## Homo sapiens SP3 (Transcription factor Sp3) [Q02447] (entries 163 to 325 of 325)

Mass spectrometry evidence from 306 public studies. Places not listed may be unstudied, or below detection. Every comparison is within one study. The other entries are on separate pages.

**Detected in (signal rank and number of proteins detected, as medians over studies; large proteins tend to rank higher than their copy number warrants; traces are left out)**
* AC16 cells	no. 4100 of 6500 (2 studies, 3600 to 4500)
* MCF-7 cells	no. 4400 of 7400 (7 studies, 1900 to 4800)
* leukemic stem/progenitor cells	no. 4500 of 7800 (1 study)
* NCI-H929 cells	no. 4700 of 8500 (1 study)
* TIG-3 cells	no. 4200 of 6700 (1 study)
* Huh7 cells	no. 4600 of 8200 (5 studies, 4300 to 5500)
* SH-SY5Y cells	no. 4400 of 7500 (9 studies, middle half 3900 to 4900)
* Caco-2 cells (Homo sapiens with Severe acute respiratory syndrome coronavirus 2)	no. 4400 of 7400 (1 study)
* EGI-1 cells	no. 3900 of 5800 (1 study)
* HepG2 cells	no. 4700 of 8200 (7 studies, 3600 to 5900)
* N/TERT-1 keratinocytes	no. 4300 of 6900 (1 study)
* OCI-Ly1 cells	no. 4600 of 7900 (1 study)
* mesenchymal stem cells	no. 4400 of 7200 (2 studies, 4300 to 4400)
* SKM-1 cells	no. 4000 of 6000 (1 study)
* neural stem cells	no. 4700 of 8400 (2 studies, 4200 to 5300)
* MOLM-13 cells	no. 4500 of 7600 (2 studies, 3900 to 5100)
* 1BR3-hTERT cells	no. 4500 of 7400 (1 study)
* HT-1080 cells	no. 4800 of 8500 (2 studies, 3700 to 6000)
* Calu-3 cells (Homo sapiens with Severe acute respiratory syndrome coronavirus 2)	no. 4500 of 7400 (1 study)
* U-87 MG cells	no. 4500 of 7400 (1 study)
* HMy2.C1R cells	no. 4600 of 7700 (1 study)
* 293T cells	no. 4500 of 7600 (1 study)
* HEL92.1.7 cells	no. 4000 of 5800 (1 study)
* UT-7 cells	no. 4000 of 5900 (1 study)
* HFFF-TERT fibroblasts (Homo sapiens with Human betaherpesvirus 5)	no. 4700 of 7800 (1 study)
* GAMG cells	no. 4600 of 7400 (1 study)
* iPSC-derived neural cells	no. 4800 of 8300 (1 study)
* MM6 cells	no. 4100 of 5900 (1 study)
* colon organoids	no. 4600 of 7500 (1 study)
* lung	no. 5300 of 9800 (2 studies, 4700 to 5900)
* cultured cancer cells	no. 4900 of 8300 (1 study)
* breast	no. 4100 of 5900 (1 study)
* gastric cancer cell lines	no. 4700 of 7500 (1 study)
* SW1990 cells	no. 4500 of 7000 (1 study)
* colorectal cancer organoids	no. 4300 of 6200 (1 study)
* liver sinusoidal endothelial cells	no. 4500 of 6800 (1 study)
* proximal tubular epithelial cells	no. 4300 of 6400 (1 study)
* TEX cells	no. 4500 of 6800 (1 study)
* iPSC-derived microglia	no. 4400 of 6500 (1 study)
* MCF10A cells	no. 4700 of 7200 (3 studies, 3200 to 5900)
* metastatic pancreatic ductal adenocarcinoma tumor	no. 4600 of 7000 (1 study)
* NCI-H1568 cells	no. 4700 of 7200 (1 study)
* SK-MEL-28 cells	no. 5700 of 11000 (1 study)
* fibroblasts	no. 4700 of 7300 (3 studies, 3500 to 4800)
* LM2 cells	no. 4800 of 7400 (1 study)
* placenta barrier model	no. 4700 of 7200 (1 study)
* iPSC-derived neuronal cells	no. 4900 of 7600 (1 study)
* MV4-11 cells	no. 4900 of 7700 (2 studies, 3800 to 6000)
* JJN-3 cells	no. 5100 of 8400 (1 study)
* articular chondrocytes	no. 4800 of 7200 (1 study)
* hESC-derived organoids	no. 4800 of 7200 (1 study)
* fibroblasts (Homo sapiens with Murine respirovirus)	no. 4900 of 7300 (1 study)
* LPS141 cells	no. 4600 of 6600 (1 study)
* medulloblastoma	no. 4800 of 7200 (1 study)
* LS1034 cells	no. 5100 of 7900 (1 study)
* MEL202 R625G-DEG cells	no. 5100 of 7900 (1 study)
* 1321N1 cells	no. 6000 of 11000 (1 study)
* prostate cancer cells	no. 5700 of 9600 (1 study)
* DAOY cells	no. 4900 of 7000 (1 study)
* KBM-7 cells	no. 5000 of 7500 (1 study)
* ARPE-19 cells	no. 5400 of 8300 (1 study)
* A375 cells	no. 5500 of 8600 (2 studies, 5400 to 5600)
* ovarian tumor	no. 5100 of 7300 (3 studies, 3700 to 5100)
* Flp-In T-REx 293 cells	no. 5500 of 8300 (1 study)
* PSN1 cells	no. 6100 of 8900 (1 study)
* colorectal tumor	no. 6500 of 10000 (1 study)
* T-REx-293 cells	no. 6200 of 8900 (1 study)

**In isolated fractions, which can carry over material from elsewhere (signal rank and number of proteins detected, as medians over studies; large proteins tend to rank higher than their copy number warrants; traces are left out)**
* REH cells, nucleus	no. 340 of 1400 (1 study)
* MDA-MB-231 cells, nucleus	no. 1000 of 4600 (1 study)
* RPE1 cells, chromatin	no. 1300 of 4600 (1 study)

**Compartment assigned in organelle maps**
* nucleus	NCI-H1568 cells, NCI-H1975 cells, NCI-H2009 cells, NCI-H727 cells, U2OS cells, HEK293 cells, SGBS preadipocytes
* nucleosol	HCC827 cells, MCF7 cells, NCI-H322 cells

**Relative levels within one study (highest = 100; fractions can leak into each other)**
* haematopoietic and lymphoid cancer cell lines 100, bone cancer cell lines 80, autonomic ganglia cancer cell lines 73, upper aerodigestive tract cancer cell lines 69, down to thyroid cancer cells 28
* HCC1569 cells 100, HCC1954 cells 88, HCC70 cells 82, MCF7 cells 73, down to SK-BR-3 cells 54
* BT-20 cells 100, HCC1143 cells 95, CAL-51 cells 92, SUM149PT cells 84, down to T47D cells 48
* MDA-MB-453 cells 100, HCC1937 cells 77, MDA-MB-468 cells 70, SUM185PE cells 68, down to HCC2157 cells 39
* embryoid bodies 100, induced pluripotent stem cells 76, foreskin fibroblasts 52
* NB4 cells 100, RS4;11 cells 99, THP-1 cells 89, ML-2 cells 85, down to SD-1 cells 37
* SU.86.86 cells 100, KYSE-270 cells 83, TT cells 45, COR-L24 cells 39
* fractions of neural stem cells: nucleus 100, whole 11, cytosol 6

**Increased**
* ITM2B knockdown vs control — migrasomes purified from human 786-O renal carcinoma cells — 1.8-fold (n=3)
* embryoid bodies vs iPSCs — embryoid bodies differentiated from human hi12 iPSCs vs human hi12 induced pluripotent stem cells — 1.3-fold (n=3)
* venetoclax-azacitidine resistant subline vs parental — human HL-60 acute myeloid leukemia cells — 1.6-fold (n=4)
* day 1 vs day 0 of neuronal differentiation — H9 human embryonic stem cells differentiating into induced neurons by NGN2 induction — 2.1-fold (n=2)
* day 2 vs day 0 of neuronal differentiation — H9 human embryonic stem cells differentiating into induced neurons by NGN2 induction — 2.1-fold (n=2)
* day 4 vs day 0 of neuronal differentiation — H9 human embryonic stem cells differentiating into induced neurons by NGN2 induction — 2.6-fold (n=2)
* day 6 vs day 0 of neuronal differentiation — H9 human embryonic stem cells differentiating into induced neurons by NGN2 induction — 3-fold (n=2); this study has 2 more such comparisons
* iPSC 201B7 vs parental dermal fibroblasts — human induced pluripotent stem cells 201B7 vs human dermal fibroblasts HDF1388 in culture — 3.1-fold (n=3)
* day 4 of differentiation vs day 0 iPSCs — human Ff-I01 iPSCs differentiated into hepatocyte-like cells in 2D culture — 1.9-fold (n=2)
* day 11 of differentiation vs day 0 iPSCs — human Ff-I01 iPSCs differentiated into hepatocyte-like cells in 2D culture — 1.8-fold (n=3)
* activation for 6 h vs unstimulated — human Jurkat T cells — 1.6-fold (n=3)
* PMA vs untreated, in SNORD98-inactivated cells — human K562 cells with SNORD98 gene inactivated — 1.9-fold (n=4)
* MALAT1 knockdown vs negative control — human LM3 hepatocellular carcinoma cells — quantified only in MALAT1 knockdown (n=3)
* long-term estrogen-deprived (LTED) vs parental, both serum-starved and unstimulated — human MCF7 breast cancer cells — 1.7-fold (n=3)
* LPS (100 ng/ml, 4 h) vs unstimulated — CD14+ monocytes purified from human peripheral blood and cultured 4 h in RPMI with 5% FCS — 1.6-fold (n=5)
* day 21 neural stem cells vs day 0 iPSCs — 3D neural stem cell spheroids derived from human SBAD2 iPSCs by neural induction vs human SBAD2 induced pluripotent stem cells — 2.5-fold (n=5)
* 4 days vs 0 min of differentiation — human pluripotent stem cells differentiating into cerebral organoids — 1.4-fold (n=4)
* 8 days vs 0 min of differentiation — human pluripotent stem cells differentiating into cerebral organoids — 1.4-fold (n=4)

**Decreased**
* adrenocortical tumour vs normal adrenal tissue — adrenal gland tissue from children — 2.5-fold (n=32)
* EBV infection (2 days) vs uninfected — primary B cells isolated from human peripheral blood and cultured — 1.4-fold (n=3)
* EBV infection (4 days) vs uninfected — primary B cells isolated from human peripheral blood and cultured — 2.7-fold (n=3)
* EBV infection (7 days) vs uninfected — primary B cells isolated from human peripheral blood and cultured — 2.8-fold (n=3)
* EBV infection (14 days) vs uninfected — primary B cells isolated from human peripheral blood and cultured — 2.8-fold (n=3)
* EBV infection (28 days) vs uninfected — primary B cells isolated from human peripheral blood and cultured — 2.7-fold (n=3)
* BRG1 knockout after 8 months vs early time point — human HCT116 colorectal cancer cells — 1.4-fold (n=2)
* CSC-enriched spheroids in serum-free 3D culture vs adherent parental cells in serum-containing medium — human HCT116 colorectal cancer cells — 2.8-fold (n=3)
* replicative senescent vs proliferative — NP-40-insoluble fraction of human IMR90 lung fibroblasts — 1.6-fold (n=4)
* replicative senescent vs proliferative, both ATP-supplemented — NP-40-insoluble fraction of human IMR90 lung fibroblasts — 1.7-fold (n=4)
* replicative senescent vs proliferative — NP-40-soluble fraction of human IMR90 lung fibroblasts — 1.6-fold (n=4)
* replicative senescent vs proliferative, both ATP-supplemented — NP-40-soluble fraction of human IMR90 lung fibroblasts — 1.8-fold (n=4)
* replicative senescent vs proliferative — total lysate of human IMR90 lung fibroblasts — 1.6-fold (n=4)
* Inflachromene (5 days) vs untreated — proliferative early-passage human IMR90 lung fibroblasts — 2.1-fold (n=3)
* serum starvation (0.01% FBS, 1 day) vs complete medium — proliferative early-passage human IMR90 lung fibroblasts — 1.6-fold (n=3)
* day 7 of neuronal induction vs undifferentiated iPSCs — human iPSC-derived cells carrying doxycycline-inducible NGN2, cultured feeder-free — 1.5-fold (n=3)
* day 60 vs day 5 of maturation, wild type — human iPSC-derived cardiomyocytes — 3.1-fold (n=3)
* chronic BRAF-inhibitor resistant vs parental, both DMSO-treated — human K029A melanoma cells — 1.4-fold (n=3)
* imatinib-resistant ImR vs parental K562, both drug-free — human K562 chronic myeloid leukemia cells and their imatinib-resistant derivative ImR — 1.9-fold (n=4)
* hypoxia (1% O2, 48 h) then 5-day normoxic recovery vs normoxia at day 25 — iPSC-derived kidney organoids at day 25 of differentiation — 1.6-fold (n=4)
* differentiation day 3 (72 h) vs proliferating myoblasts (day -1) — immortalized human KM155C25 skeletal muscle satellite cells — 1.3-fold (n=3)
* differentiation day 4 (96 h) vs proliferating myoblasts (day -1) — immortalized human KM155C25 skeletal muscle satellite cells — 1.6-fold (n=3)
* LNCaP prostate cancer cells vs benign RWPE-1 cells, both in MEM — human LNCaP prostate cancer cells vs human RWPE-1 benign prostate epithelial cells — quantified only in RWPE-1 MEM (n=3)
* palbociclib (7 days) vs DMSO, in serum-containing medium — human MDA-MB-231 breast cancer cells — 2.5-fold (n=2)
* palbociclib (7 days) vs DMSO, serum-free medium for the last 24 h — human MDA-MB-231 breast cancer cells — 2.4-fold (n=3)
* ONECUT2 induction with doxycycline vs uninduced — human NCI-H510 small cell lung cancer cells with doxycycline-inducible ONECUT2 — 1.5-fold (n=4)
* JWJ-01-306 (5 days) vs DMSO — human pancreatic ductal adenocarcinoma cells — 1.6-fold (n=3)
* doxycycline-induced EWSR1-FLI1 knockdown vs untreated — human RD-ES Ewing sarcoma cells with doxycycline-inducible EWSR1-FLI1 shRNA — 2.4-fold (n=3)
* day 8 vs day 0 of neuronal induction, 2D culture — human ReNcell neural stem cells differentiated into neurons — 1.5-fold (n=2)
* day 18 vs day 0 of neuronal induction, 2D culture — human ReNcell neural stem cells differentiated into neurons — 1.9-fold (n=2)
* day 8 vs day 0 of neuronal induction, 3D culture — human ReNcell neural stem cells differentiated into neurons — 1.4-fold (n=2)
* day 18 vs day 0 of neuronal induction, 3D culture — human ReNcell neural stem cells differentiated into neurons — 1.5-fold (n=2)
* 10 µM TBBPS vs DMSO (4 days) — in vitro differentiated human SGBS adipocytes — 2.1-fold (n=4)
* 10 µM TBBPS vs DMSO (8 days) — in vitro differentiated human SGBS adipocytes — 2.7-fold (n=4)
* 10 µM TCBPA vs DMSO (8 days) — in vitro differentiated human SGBS adipocytes — 1.9-fold (n=4)
* 10 µM TCBPS vs DMSO (8 days) — in vitro differentiated human SGBS adipocytes — 2.1-fold (n=4)
* differentiation for 10 days vs undifferentiated, wild type — human SH-SY5Y neuroblastoma cells — 1.9-fold (n=3)
* temozolomide for 10 days vs untreated — human U251 glioblastoma cells under continuous temozolomide treatment — 1.9-fold (n=5)
* temozolomide for 13 days vs untreated — human U251 glioblastoma cells under continuous temozolomide treatment — 1.5-fold (n=5)
* H2O2 (20 min) vs untreated — chromatin fraction of human U2OS cells — 1.5-fold (n=4)
* TBXT-inhibiting DARPin D4 vs control DARPin E3_5, both with IGFBP3 knockout — human UM-Chor1 chordoma cells expressing Cas9 — 1.6-fold (n=3)
* aging vs control — human WI-38 fibroblast cells — 3.4-fold

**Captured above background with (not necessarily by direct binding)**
* anti-IGF2BP3 pull-down vs control IgG, tunicamycin — anti-IGF2BP3 or control IgG immunoprecipitates from human HCT116 cells — 200-fold (n=3)
* wild-type iRhom2-3xHA pull-down vs GFP control — anti-HA immunoprecipitates from human HEK293 cells stably expressing GFP or HA-tagged mouse iRhom2 — 2-fold (n=3)
* EYA4-APEX vs cytosolic APEX — APEX proximity-labelling streptavidin pull-downs from human HEK293 cells expressing mu-opioid receptor — 5.9-fold (n=3)
* EPOP C-terminal mutant pull-down vs GFP alone — anti-FLAG pull-downs from human HEK293 cells stably expressing FLAG-HA-EPOP vs anti-FLAG pull-downs from human HEK293 cells stably expressing FLAG-HA-GFP — 2.8-fold (n=4)
* GlcNAz labeling vs no GlcNAz — GlcNAz click-chemistry pull-downs from human HEK293T cells — 4.5-fold (n=3)
* PRICKLE2 miniTurboID vs miniTurboID alone — streptavidin pull-downs of biotinylated proteins from human HEK293 T-REx cells expressing miniTurboID-V5 — 4.3-fold (n=5)
* PRICKLE3 miniTurboID vs miniTurboID alone — streptavidin pull-downs of biotinylated proteins from human HEK293 T-REx cells expressing miniTurboID-V5 — 3.9-fold (n=5)
* TurboID-Δ133p53β pull-down vs TurboID alone — streptavidin pull-downs from human U2OS Flp-In T-REx cells expressing TurboID fusions, induced with tetracycline for 24 h — quantified only in Δ133p53β (n=3)

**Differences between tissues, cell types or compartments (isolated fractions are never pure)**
* nucleus vs cytosol, resting cells — Homo sapiens CD4+ T cells — 9.4-fold higher (n=3)
* fibroblasts vs iPSCs — Homo sapiens — 1.4-fold lower (n=3)
* immortalized HCMEC/D3 cells vs primary HBMVEC — Homo sapiens — 1.6-fold higher (n=3)
* hiPS cells vs HEK293 cells, both carrying inducible KRAB-dCas9 — Homo sapiens — 2.4-fold higher (n=3)
* CD44-negative GLAST-negative oligodendrocyte-like cells vs CD44-positive GLAST-positive astrocyte-like cells — sorted cells of the IDH1-mutant astrocytoma-derived line LGG275 after growth factor withdrawal — 1.7-fold higher (n=3)
* nucleus vs whole cell input — human neural stem cells — 8.2-fold higher (n=4)
* nucleus vs cytosol — human neural stem cells — 13-fold higher (n=4)

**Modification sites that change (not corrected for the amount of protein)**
* S563 phosphorylation (Q02447): vvDD-IL2 vaccinia virus infection vs mock — human PANC-1 pancreatic carcinoma cells — 1.6-fold higher (n=4)
* S566 phosphorylation (Q02447): vvDD-IL2 vaccinia virus infection vs mock — human PANC-1 pancreatic carcinoma cells — 1.7-fold higher (n=4)
* S646 phosphorylation (Q02447): 30 min anti-IgM stimulation vs unstimulated, both with DMSO solvent — human BL-2 Burkitt lymphoma cells — 3-fold lower (n=2)
* S73 phosphorylation (Q02447): DYRK1B-SFB overexpression (doxycycline, 36 h) vs DYRK1B control line — human RPE1 epithelial cells — 1.5-fold lower (n=2)
* S73 phosphorylation (Q02447): 8 days vs 0 min of differentiation — human pluripotent stem cells differentiating into cerebral organoids — 1.5-fold higher (n=4)
* S73 phosphorylation (Q02447): 10 µM ALGERNON (72 h) vs untreated — human U251 glioblastoma cells — 1.6-fold lower (n=4)
* T115 phosphorylation (Q02447): 10% serum (10 min) vs untreated — human cardiac myocytes (HCM) in culture — 29-fold higher (n=4)
* Y657 phosphorylation (Q02447): long-term estrogen-deprived (LTED) cells in their own estrogen-free medium vs parental cells in normal medium — human MCF7 breast cancer cells — 1500-fold lower (n=3)